== Ddx39a ATP-dependent RNA helicase DDX39A, Rattus norvegicus [Q5U216] ==

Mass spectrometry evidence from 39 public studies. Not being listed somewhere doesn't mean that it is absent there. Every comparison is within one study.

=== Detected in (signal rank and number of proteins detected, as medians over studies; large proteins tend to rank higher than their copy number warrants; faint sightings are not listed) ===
- testis — #290 of 3100 (3 studies, 36 to 540)
- trigeminal ganglion — #590 of 4800 (1 study)
- atrial cardiomyocytes — #560 of 4400 (1 study)
- heart primordium — #810 of 7200 (1 study)
- INS-1E cells — #1100 of 10000 (1 study)
- thymus — #700 of 3800 (1 study)
- primitive heart tube — #1100 of 7100 (1 study)
- NR8383 cells — #1100 of 6000 (1 study)
- bone marrow mesenchymal stromal cells — #1300 of 7300 (1 study)
- cultured neuronal cells — #1300 of 6300 (1 study)
- INS-1 cells — #1200 of 5000 (1 study)
- INS-1 832/13 cells — #960 of 3200 (1 study)
- PC12 cells — #1100 of 3600 (3 studies, 820 to 1200)
- spleen — #1000 of 2600 (1 study)
- cardiomyocytes — #1600 of 4700 (2 studies, 1200 to 2000)
- lung — #1700 of 5100 (3 studies, 590 to 1900)
- oligodendrocyte precursor cells — #1400 of 3400 (1 study)
- astrocytes — #1500 of 3700 (1 study)
- kidney — #2000 of 5100 (3 studies, 250 to 4800)
- brain — #2200 of 5400 (2 studies, 160 to 4200)
- skeletal muscle — #1800 of 3400 (1 study)
- RCS cells — #1900 of 3400 (1 study)
- heart left ventricle — #1900 of 3300 (1 study)
- heart — #2500 of 5500 (4 studies, 920 to 4300)
- ovary — #1600 of 2400 (1 study)
- R28 cells — #2200 of 4200 (1 study)
- spermatids — #2400 of 4200 (1 study)
- spermatocytes — #2700 of 4300 (1 study)
- liver — #2800 of 4100 (5 studies, 280 to 3000)
- neurointermediate lobe of pituitary — #3800 of 7800 (1 study)
- Sertoli cells — #2900 of 4400 (1 study)
- cortical neurons — #3100 of 4700 (1 study)

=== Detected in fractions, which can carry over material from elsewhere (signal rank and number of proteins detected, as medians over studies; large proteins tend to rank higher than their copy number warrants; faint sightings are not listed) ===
- INS-1E cells, nucleus — #400 of 9300 (1 study)
- INS-1E cells, membranes — #1000 of 9300 (1 study)
- L6 myoblasts, membranes — #1300 of 6200 (1 study)
- INS-1E cells, cytoplasm — #1500 of 6800 (1 study)

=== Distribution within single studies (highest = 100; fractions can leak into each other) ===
- testis 100, spleen 29, heart 9, lung 9, down to kidney 6
- testis 100, lung 14, kidney 12, skeletal muscle 11
- testis 100, brain 37, kidney 29, liver 26
- fractions of INS-1E cells: nucleus 100, membranes 19, whole 18, cytoplasm 13

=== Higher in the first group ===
- angiotumoroid (tumor cells plus microvascular fragments) vs tumor cell spheroid — angiotumoroids of primary rat breast tumor cells co-cultured with adipose-derived microvascular fragments in low-attachment culture vs spheroids of primary rat breast tumor cells grown in low-attachment culture — 1.6× (n=4)
- angiotumoroid (tumor cells plus microvascular fragments) vs microvascular fragment spheroid — angiotumoroids of primary rat breast tumor cells co-cultured with adipose-derived microvascular fragments in low-attachment culture vs spheroids of rat adipose-derived microvascular fragments grown in low-attachment culture — 1.7× (n=4)
- 3D spheroid culture vs 2D monolayer culture — primary cells from DMBA-induced mammary tumours of female Wistar rats, expanded in culture — 1.8× (n=5)

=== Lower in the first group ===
- ATG5 knockout vs wild type — rat PC12 cells (total cell lysate) — 1.6× (n=3)

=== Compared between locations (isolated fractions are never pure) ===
- cytoplasm vs total lysate — Rattus norvegicus INS-1E cells — 1.8× lower (n=3)
- nucleus vs total lysate — Rattus norvegicus INS-1E cells — 5.1× higher (n=3)
- testis vs kidney — Rattus norvegicus — 8.9× higher (n=4)
- testis vs liver — Rattus norvegicus — 3.4× higher (n=3)